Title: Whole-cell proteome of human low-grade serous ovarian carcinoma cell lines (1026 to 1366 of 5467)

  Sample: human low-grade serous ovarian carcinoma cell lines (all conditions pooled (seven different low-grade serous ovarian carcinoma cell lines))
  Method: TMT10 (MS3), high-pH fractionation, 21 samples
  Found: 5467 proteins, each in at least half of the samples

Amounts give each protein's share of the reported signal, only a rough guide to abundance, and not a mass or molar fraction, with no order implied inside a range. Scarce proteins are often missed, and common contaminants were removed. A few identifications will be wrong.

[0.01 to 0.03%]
Gene	Accession	Protein
ABCF1	Q8NE71	ATP-binding cassette sub-family F member 1
ABHD11	Q8NFV4	sn-1-specific diacylglycerol lipase ABHD11
ABRACL	Q9P1F3	Costars family protein ABRACL
ACAA1	P09110	3-ketoacyl-CoA thiolase, peroxisomal
ACAD9	Q9H845	Complex I assembly factor ACAD9, mitochondrial
ACADM	P11310	Medium-chain specific acyl-CoA dehydrogenase, mitochondrial
ACAT2	Q9BWD1	Acetyl-CoA acetyltransferase, cytosolic
ACO1	P21399	Cytoplasmic aconitate hydratase
ACOT13	Q9NPJ3	Acyl-coenzyme A thioesterase 13
ACSL4	O60488	Long-chain-fatty-acid--CoA ligase 4
ADSS2	P30520	Adenylosuccinate synthetase isozyme 2
AFAP1L2	Q8N4X5	Actin filament-associated protein 1-like 2
AFDN	P55196	Afadin
AHCYL1	O43865	S-adenosylhomocysteine hydrolase-like protein 1
ANXA7	P20073	Annexin A7
AP1B1	Q10567	AP-1 complex subunit beta-1
APMAP	Q9HDC9	Adipocyte plasma membrane-associated protein
ARHGAP1	Q07960	Rho GTPase-activating protein 1
ARHGAP29	Q52LW3	Rho GTPase-activating protein 29
ARL3	P36405	ADP-ribosylation factor-like protein 3
ARL6IP1	Q15041	ADP-ribosylation factor-like protein 6-interacting protein 1
ARL8B	Q9NVJ2	ADP-ribosylation factor-like protein 8B
ARPC4	P59998	Actin-related protein 2/3 complex subunit 4
ARPC5L	Q9BPX5	Actin-related protein 2/3 complex subunit 5-like protein
ATG3	Q9NT62	Ubiquitin-like-conjugating enzyme ATG3
ATP1B3	P54709	Sodium/potassium-transporting ATPase subunit beta-3
BAIAP2L1	Q9UHR4	BAR/IMD domain-containing adapter protein 2-like 1
BAZ1B	Q9UIG0	Tyrosine-protein kinase BAZ1B
BLVRA	P53004	Biliverdin reductase A
C3	P01024	Complement C3
CARHSP1	Q9Y2V2	Calcium-regulated heat-stable protein 1
CASK	O14936	Peripheral plasma membrane protein CASK
CAV1	Q03135	Caveolin-1
CAVIN3	Q969G5	Caveolae-associated protein 3
CBX5	P45973	Chromobox protein homolog 5
CCDC47	Q96A33	PAT complex subunit CCDC47
CCDC6	Q16204	Coiled-coil domain-containing protein 6
CD151	P48509	CD151 antigen
CD46	P15529	Membrane cofactor protein
CD47	Q08722	Leukocyte surface antigen CD47
CD9	P21926	CD9 antigen
CDC42BPB	Q9Y5S2	Serine/threonine-protein kinase MRCK beta
CDC5L	Q99459	Cell division cycle 5-like protein
CDCP1	Q9H5V8	CUB domain-containing protein 1
CDK1	P06493	Cyclin-dependent kinase 1
CDV3	Q9UKY7	Protein CDV3 homolog
CELF2	O95319	CUGBP Elav-like family member 2
CGN	Q9P2M7	Cingulin
CHMP1A	Q9HD42	Charged multivesicular body protein 1a
CHMP1B	Q7LBR1	Charged multivesicular body protein 1b
CHMP2A	O43633	Charged multivesicular body protein 2a
CHMP3	Q9Y3E7	Charged multivesicular body protein 3
CHMP4B	Q9H444	Charged multivesicular body protein 4b
CIAPIN1	Q6FI81	Anamorsin
CKB	P12277	Creatine kinase B-type
CLINT1	Q14677	Clathrin interactor 1
COX6B1	P14854	Cytochrome c oxidase subunit 6B1
CPD	O75976	Carboxypeptidase D
CPNE3	O75131	Copine-3
CPOX	P36551	Oxygen-dependent coproporphyrinogen-III oxidase, mitochondrial
CPSF7	Q8N684	Cleavage and polyadenylation specificity factor subunit 7
CRKL	P46109	Crk-like protein
CSNK2B	P67870	Casein kinase II subunit beta
CSTF2T	Q9H0L4	Cleavage stimulation factor subunit 2 tau variant
CTNNB1	P35222	Catenin beta-1
CTSZ	Q9UBR2	Cathepsin Z
CUL3	Q13618	Cullin-3
CZIB	Q9NWV4	CXXC motif containing zinc binding protein
DBT	P11182	Lipoamide acyltransferase component of branched-chain alpha-keto acid dehydrogenase complex, mitochondrial
DDX18	Q9NVP1	ATP-dependent RNA helicase DDX18
DDX27	Q96GQ7	Probable ATP-dependent RNA helicase DDX27
DDX6	P26196	Probable ATP-dependent RNA helicase DDX6
DENR	O43583	Density-regulated protein
DIS3	Q9Y2L1	Exosome complex exonuclease RRP44
DNAJC19	Q96DA6	Mitochondrial import inner membrane translocase subunit TIM14
DNAJC7	Q99615	DnaJ homolog subfamily C member 7
DNAJC8	O75937	DnaJ homolog subfamily C member 8
DNASE2	O00115	Deoxyribonuclease-2-alpha
DRG1	Q9Y295	Developmentally-regulated GTP-binding protein 1
DSG2	Q14126	Desmoglein-2
DST	Q03001	Dystonin
DTX3L	Q8TDB6	E3 ubiquitin-protein ligase DTX3L
DYNC1LI2	O43237	Cytoplasmic dynein 1 light intermediate chain 2
DYNLL2	Q96FJ2	Dynein light chain 2, cytoplasmic
DYSF	O75923	Dysferlin
EBNA1BP2	Q99848	Probable rRNA-processing protein EBP2
ECE1	P42892	Endothelin-converting enzyme 1
ECPAS	Q5VYK3	Proteasome adapter and scaffold protein ECM29
EDF1	O60869	Endothelial differentiation-related factor 1
EGFR	P00533	Epidermal growth factor receptor
EIF1AX	P47813	Eukaryotic translation initiation factor 1A, X-chromosomal
EIF3E	P60228	Eukaryotic translation initiation factor 3 subunit E
EIF3G	O75821	Eukaryotic translation initiation factor 3 subunit G
EIF3J	O75822	Eukaryotic translation initiation factor 3 subunit J
ELOB	Q15370	Elongin-B
ELOC	Q15369	Elongin-C
ENO2	P09104	Gamma-enolase
EPB41L2	O43491	Band 4.1-like protein 2
EPS15L1	Q9UBC2	Epidermal growth factor receptor substrate 15-like 1
ERAP1	Q9NZ08	Endoplasmic reticulum aminopeptidase 1
ESYT2	A0FGR8	Extended synaptotagmin-2
ETF1	P62495	Eukaryotic peptide chain release factor subunit 1
ETHE1	O95571	Persulfide dioxygenase ETHE1, mitochondrial
F11R	Q9Y624	Junctional adhesion molecule A
FAHD1	Q6P587	Oxaloacetate tautomerase FAHD1, mitochondrial
FAHD2A	Q96GK7	Oxaloacetate tautomerase FAHD2A, mitochondrial
FAM98B	Q52LJ0	Protein FAM98B
FARSA	Q9Y285	Phenylalanine--tRNA ligase alpha subunit
FBLIM1	Q8WUP2	Filamin-binding LIM protein 1
FKBP10	Q96AY3	Peptidyl-prolyl cis-trans isomerase FKBP10
FLOT2	Q14254	Flotillin-2
FTSJ3	Q8IY81	pre-rRNA 2'-O-ribose RNA methyltransferase FTSJ3
FXR1	P51114	RNA-binding protein FXR1
GAR1	Q9NY12	H/ACA ribonucleoprotein complex subunit 1
GBA1	P04062	Lysosomal acid glucosylceramidase
GBP1	P32455	Guanylate-binding protein 1
GCDH	Q92947	Glutaryl-CoA dehydrogenase, mitochondrial
GDI1	P31150	Rab GDP dissociation inhibitor alpha
GGH	Q92820	Gamma-glutamyl hydrolase
GIPC1	O14908	PDZ domain-containing protein GIPC1
GLRX	P35754	Glutaredoxin-1
GLRX5	Q86SX6	Glutaredoxin-related protein 5, mitochondrial
GLYR1	Q49A26	Cytokine-like nuclear factor N-PAC
GM2A	P17900	Ganglioside GM2 activator
GMPR2	Q9P2T1	GMP reductase 2
GNB1	P62873	Guanine nucleotide-binding protein G(I)/G(S)/G(T) subunit beta-1
GNL3	Q9BVP2	Guanine nucleotide-binding protein-like 3
GOLGA3	Q08378	Golgin subfamily A member 3
GOT1	P17174	Aspartate aminotransferase, cytoplasmic
GPX4	P36969	Phospholipid hydroperoxide glutathione peroxidase GPX4
GRHPR	Q9UBQ7	Glyoxylate reductase/hydroxypyruvate reductase
GRN	P28799	Progranulin
GSS	P48637	Glutathione synthetase
GTF2F1	P35269	General transcription factor IIF subunit 1
GTF2F2	P13984	General transcription factor IIF subunit 2
H1-2	P16403	Histone H1.2
H1-4	P10412	Histone H1.4
HAGH	Q16775	Hydroxyacylglutathione hydrolase, mitochondrial
HEBP1	Q9NRV9	Heme-binding protein 1
HEBP2	Q9Y5Z4	Heme-binding protein 2
HIBADH	P31937	3-hydroxyisobutyrate dehydrogenase, mitochondrial
HIBCH	Q6NVY1	3-hydroxyisobutyryl-CoA hydrolase, mitochondrial
HMGA2	P52926	High mobility group protein HMGI-C
HSD17B12	Q53GQ0	Very-long-chain 3-oxoacyl-CoA reductase
ILVBL	A1L0T0	2-hydroxyacyl-CoA lyase 2
IMUP	Q9GZP8	Immortalization up-regulated protein
INPP4B	O15327	Inositol polyphosphate 4-phosphatase type II
IPO5	O00410	Importin-5
ITGA6	P23229	Integrin alpha-6
ITGB6	P18564	Integrin beta-6
ITGB8	P26012	Integrin beta-8
JPT2	Q9H910	Jupiter microtubule associated homolog 2
KGD4	P82909	Alpha-ketoglutarate dehydrogenase component 4
KPNA2	P52292	Importin subunit alpha-1
L1CAM	P32004	Neural cell adhesion molecule L1
LACTB2	Q53H82	Endoribonuclease LACTB2
LAD1	O00515	Ladinin-1
LAMB3	Q13751	Laminin subunit beta-3
LAMTOR1	Q6IAA8	Ragulator complex protein LAMTOR1
LIN7C	Q9NUP9	Protein lin-7 homolog C
LMO7	Q8WWI1	LIM domain only protein 7
LSM4	Q9Y4Z0	U6 snRNA-associated Sm-like protein LSm4
LYPLA2	O95372	Acyl-protein thioesterase 2
MARCKS	P29966	Myristoylated alanine-rich C-kinase substrate
MAT2B	Q9NZL9	Methionine adenosyltransferase 2 subunit beta
MCM5	P33992	DNA replication licensing factor MCM5
MCM6	Q14566	DNA replication licensing factor MCM6
ME2	P23368	NAD-dependent malic enzyme, mitochondrial
MELTF	P08582	Melanotransferrin
MESD	Q14696	LRP chaperone MESD
METAP1	P53582	Methionine aminopeptidase 1
METAP2	P50579	Methionine aminopeptidase 2
MIF	P14174	Macrophage migration inhibitory factor
MKI67	P46013	Proliferation marker protein Ki-67
MPRIP	Q6WCQ1	Myosin phosphatase Rho-interacting protein
MRE11	P49959	Double-strand break repair protein MRE11
MRPL1	Q9BYD6	Large ribosomal subunit protein uL1m
MRPS23	Q9Y3D9	Small ribosomal subunit protein mS23
MRPS5	P82675	Small ribosomal subunit protein uS5m
MT-ATP8	P03928	ATP synthase F(0) complex subunit 8
MTCH2	Q9Y6C9	Mitochondrial carrier homolog 2
MTDH	Q86UE4	Protein LYRIC
MYEF2	Q9P2K5	Myelin expression factor 2
NAA15	Q9BXJ9	N-alpha-acetyltransferase 15, NatA auxiliary subunit
NAA50	Q9GZZ1	N-alpha-acetyltransferase 50
NAPA	P54920	Alpha-soluble NSF attachment protein
NAT10	Q9H0A0	RNA cytidine acetyltransferase
NDRG1	Q92597	Protein NDRG1
NDUFA12	Q9UI09	NADH dehydrogenase [ubiquinone] 1 alpha subcomplex subunit 12
NDUFA7	O95182	NADH dehydrogenase [ubiquinone] 1 alpha subcomplex subunit 7
NDUFAB1	O14561	Acyl carrier protein, mitochondrial
NDUFAF2	Q8N183	NADH dehydrogenase [ubiquinone] 1 alpha subcomplex assembly factor 2
NDUFV1	P49821	NADH dehydrogenase [ubiquinone] flavoprotein 1, mitochondrial
NFKB2	Q00653	Nuclear factor NF-kappa-B p100 subunit
NNMT	P40261	Nicotinamide N-methyltransferase
NOMO2	Q5JPE7	BOS complex subunit NOMO2
NPLOC4	Q8TAT6	Nuclear protein localization protein 4 homolog
NRAS	P01111	GTPase NRas
NTPCR	Q9BSD7	Cancer-related nucleoside-triphosphatase
NUCB1	Q02818	Nucleobindin-1
NUDCD1	Q96RS6	NudC domain-containing protein 1
NUDT5	Q9UKK9	ADP-sugar pyrophosphatase
NUDT9	Q9BW91	ADP-ribose pyrophosphatase, mitochondrial
NUFIP2	Q7Z417	FMR1-interacting protein NUFIP2
NUP214	P35658	Nuclear pore complex protein Nup214
NUP93	Q8N1F7	Nuclear pore complex protein Nup93
NUP98	P52948	Nuclear pore complex protein Nup98-Nup96
OGA	O60502	Protein O-GlcNAcase
OPTN	Q96CV9	Optineurin
OSBP	P22059	Oxysterol-binding protein 1
OSTF1	Q92882	Osteoclast-stimulating factor 1
OXCT1	P55809	Succinyl-CoA:3-ketoacid coenzyme A transferase 1, mitochondrial
OXSR1	O95747	Serine/threonine-protein kinase OSR1
PAFAH1B2	P68402	Platelet-activating factor acetylhydrolase IB subunit alpha2
PALM2AKAP2	Q9Y2D5	PALM2-AKAP2 fusion protein
PAPSS1	O43252	Bifunctional 3'-phosphoadenosine 5'-phosphosulfate synthase 1
PCBD1	P61457	Pterin-4-alpha-carbinolamine dehydratase
PDAP1	Q13442	28 kDa heat- and acid-stable phosphoprotein
PDIA5	Q14554	Protein disulfide-isomerase A5
PDXK	O00764	Pyridoxal kinase
PES1	O00541	Pescadillo homolog
PFDN2	Q9UHV9	Prefoldin subunit 2
PFKL	P17858	ATP-dependent 6-phosphofructokinase, liver type
PHF5A	Q7RTV0	PHD finger-like domain-containing protein 5A
PI4K2A	Q9BTU6	Phosphatidylinositol 4-kinase type 2-alpha
PITPNA	Q00169	Phosphatidylinositol transfer protein alpha isoform
PLOD2	O00469	Procollagen-lysine,2-oxoglutarate 5-dioxygenase 2
PLPBP	O94903	Pyridoxal phosphate homeostasis protein
PLS1	Q14651	Plastin-1
PLXNB2	O15031	Plexin-B2
PNN	Q9H307	Pinin
POLDIP3	Q9BY77	Polymerase delta-interacting protein 3
PPFIBP1	Q86W92	Liprin-beta-1
PPIC	P45877	Peptidyl-prolyl cis-trans isomerase C
PPID	Q08752	Peptidyl-prolyl cis-trans isomerase D
PPME1	Q9Y570	Protein phosphatase methylesterase 1
PPP1CA	P62136	Serine/threonine-protein phosphatase PP1-alpha catalytic subunit
PPP1R13L	Q8WUF5	RelA-associated inhibitor
PPP1R7	Q15435	Protein phosphatase 1 regulatory subunit 7
PPT1	P50897	Palmitoyl-protein thioesterase 1
PRKAR1A	P10644	cAMP-dependent protein kinase type I-alpha regulatory subunit
PRMT5	O14744	Protein arginine N-methyltransferase 5
PRPF31	Q8WWY3	U4/U6 small nuclear ribonucleoprotein Prp31
PSMA3	P25788	Proteasome subunit alpha type-3
PSMD10	O75832	26S proteasome non-ATPase regulatory subunit 10
PSMD12	O00232	26S proteasome non-ATPase regulatory subunit 12
PSMD14	O00487	26S proteasome non-ATPase regulatory subunit 14
PSMD4	P55036	26S proteasome non-ATPase regulatory subunit 4
PSMD6	Q15008	26S proteasome non-ATPase regulatory subunit 6
PSME3	P61289	Proteasome activator complex subunit 3
PTRH2	Q9Y3E5	Peptidyl-tRNA hydrolase 2, mitochondrial
RAB21	Q9UL25	Ras-related protein Rab-21
RAB3GAP1	Q15042	Rab3 GTPase-activating protein catalytic subunit
RAB6A	P20340	Ras-related protein Rab-6A
RAB8A	P61006	Ras-related protein Rab-8A
RAE1	P78406	mRNA export factor RAE1
RANBP3	Q9H6Z4	Ran-binding protein 3
RBM12	Q9NTZ6	RNA-binding protein 12
RBM25	P49756	RNA-binding protein 25
RBM4	Q9BWF3	RNA-binding protein 4
RCC1	P18754	Regulator of chromosome condensation
RCC2	Q9P258	Protein RCC2
RDX	P35241	Radixin
RETSAT	Q6NUM9	All-trans-retinol 13,14-reductase
REXO2	Q9Y3B8	Oligoribonuclease, mitochondrial
RMDN1	Q96DB5	Regulator of microtubule dynamics protein 1
RNPEP	Q9H4A4	Aminopeptidase B
ROCK2	O75116	Rho-associated protein kinase 2
RPA1	P27694	Replication protein A 70 kDa DNA-binding subunit
RPN2	P04844	Dolichyl-diphosphooligosaccharide--protein glycosyltransferase subunit 2
RPS29	P62273	Small ribosomal subunit protein uS14
RTN4	Q9NQC3	Reticulon-4
SACM1L	Q9NTJ5	Phosphatidylinositol-3-phosphatase SAC1
SART1	O43290	U4/U6.U5 tri-snRNP-associated protein 1
SART3	Q15020	Spliceosome associated factor 3, U4/U6 recycling protein
SCCPDH	Q8NBX0	Saccharopine dehydrogenase-like oxidoreductase
SDF4	Q9BRK5	45 kDa calcium-binding protein
SEC22B	O75396	Vesicle-trafficking protein SEC22b
SEC62	Q99442	Translocation protein SEC62
SEPTIN8	Q92599	Septin-8
SFXN3	Q9BWM7	Sideroflexin-3
SLFN5	Q08AF3	Schlafen family member 5
SMC2	O95347	Structural maintenance of chromosomes protein 2
SMC4	Q9NTJ3	Structural maintenance of chromosomes protein 4
SMS	P52788	Spermine synthase
SNRPB2	P08579	U2 small nuclear ribonucleoprotein B''
SNW1	Q13573	SNW domain-containing protein 1
SNX1	Q13596	Sorting nexin-1
SNX3	O60493	Sorting nexin-3
SNX5	Q9Y5X3	Sorting nexin-5
SORBS2	O94875	Sorbin and SH3 domain-containing protein 2
SORD	Q00796	Sorbitol dehydrogenase
SPCS2	Q15005	Signal peptidase complex subunit 2
SPOCK2	Q92563	Testican-2
SRPRA	P08240	Signal recognition particle receptor subunit alpha
SRSF11	Q05519	Serine/arginine-rich splicing factor 11
SRSF2	Q01130	Serine/arginine-rich splicing factor 2
SRSF5	Q13243	Serine/arginine-rich splicing factor 5
SRSF9	Q13242	Serine/arginine-rich splicing factor 9
STAT3	P40763	Signal transducer and activator of transcription 3
STUB1	Q9UNE7	E3 ubiquitin-protein ligase CHIP
STXBP3	O00186	Syntaxin-binding protein 3
SUGT1	Q9Y2Z0	Protein SGT1 homolog
SUMO3	P55854	Small ubiquitin-related modifier 3
TATDN1	Q6P1N9	Deoxyribonuclease TATDN1
TBCB	Q99426	Tubulin-folding cofactor B
TBL1XR1	Q9BZK7	F-box-like/WD repeat-containing protein TBL1XR1
TBL2	Q9Y4P3	Transducin beta-like protein 2
TCEA1	P23193	Transcription elongation factor A protein 1
TECR	Q9NZ01	Very-long-chain enoyl-CoA reductase
TFG	Q92734	Protein TFG
THBS1	P07996	Thrombospondin-1
THUMPD1	Q9NXG2	THUMP domain-containing protein 1
THYN1	Q9P016	Thymocyte nuclear protein 1
TIAL1	Q01085	Nucleolysin TIAR
TIGAR	Q9NQ88	Fructose-2,6-bisphosphatase TIGAR
TIMM44	O43615	Mitochondrial import inner membrane translocase subunit TIM44
TMEM43	Q9BTV4	Transmembrane protein 43
TMX1	Q9H3N1	Thioredoxin-related transmembrane protein 1
TNFAIP2	Q03169	Tumor necrosis factor alpha-induced protein 2
TNS3	Q68CZ2	Tensin-3
TOMM20	Q15388	Mitochondrial import receptor subunit TOM20 homolog
TOMM34	Q15785	Mitochondrial import receptor subunit TOM34
TOR1AIP1	Q5JTV8	Torsin-1A-interacting protein 1
TRIM16	O95361	Tripartite motif-containing protein 16
TRIP10	Q15642	Cdc42-interacting protein 4
TTC1	Q99614	Tetratricopeptide repeat protein 1
TUBB2A	Q13885	Tubulin beta-2A chain
UBTF	P17480	Nucleolar transcription factor 1
UFC1	Q9Y3C8	Ubiquitin-fold modifier-conjugating enzyme 1
UFM1	P61960	Ubiquitin-fold modifier 1
UGDH	O60701	UDP-glucose 6-dehydrogenase
UMPS	P11172	Uridine 5'-monophosphate synthase
UQCRFS1	P47985	Cytochrome b-c1 complex subunit Rieske, mitochondrial
UQCRQ	O14949	Cytochrome b-c1 complex subunit 8
WBP11	Q9Y2W2	WW domain-binding protein 11
XRN2	Q9H0D6	5'-3' exoribonuclease 2
YLPM1	P49750	YLP motif-containing protein 1
ZC3HAV1	Q7Z2W4	Zinc finger CCCH-type antiviral protein 1
ZMPSTE24	O75844	CAAX prenyl protease 1 homolog
ZNF326	Q5BKZ1	DBIRD complex subunit ZNF326